# Iqcg Dynein regulatory complex protein 9 in Mus musculus [Q80W32]

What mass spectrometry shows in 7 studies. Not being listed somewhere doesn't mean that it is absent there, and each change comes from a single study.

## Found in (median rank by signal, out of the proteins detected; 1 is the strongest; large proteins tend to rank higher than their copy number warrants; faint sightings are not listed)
- sperm; rank 1700 of 4600 (2 studies, 1600 to 1900)
- round spermatids; rank 2400 of 6100 (2 studies, 2100 to 2800)
- testis; rank 3400 of 5900 (3 studies, 2400 to 4000)

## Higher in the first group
- sorted male germ cells from mouse testis; early diplotene vs late pachytene spermatocytes: 1.9x (n=3)

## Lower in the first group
- sorted male germ cells from mouse testis; round spermatids vs late diplotene spermatocytes: 1.7x (n=3)